B0001.2 (Uncharacterized protein) in Caenorhabditis elegans [Q17411]

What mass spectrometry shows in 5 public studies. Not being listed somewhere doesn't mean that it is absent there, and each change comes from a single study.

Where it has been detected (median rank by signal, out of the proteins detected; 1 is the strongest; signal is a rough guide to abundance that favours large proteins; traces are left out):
• gonad [no. 900 of 2700 (1 study)]
• whole animal [no. 1400 of 4300 (1 study)]
• young adult [no. 3500 of 5400 (1 study)]

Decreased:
• whole L1 larvae of Caenorhabditis elegans (wild type N2); UV-B (60 mJ/cm2, 6 h) vs mock treatment: 1.6-fold (n=5)
• whole L1 larvae of Caenorhabditis elegans lin-52(n771) mutants; UV-B (60 mJ/cm2, 6 h) vs mock treatment: 1.6-fold (n=5)

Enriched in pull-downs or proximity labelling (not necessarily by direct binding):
• oligo(dT) pull-downs from young adult wild-type Caenorhabditis elegans worms; UV-crosslinked vs non-crosslinked oligo(dT) capture, wild type: quantified only in WT crosslinked (n=2)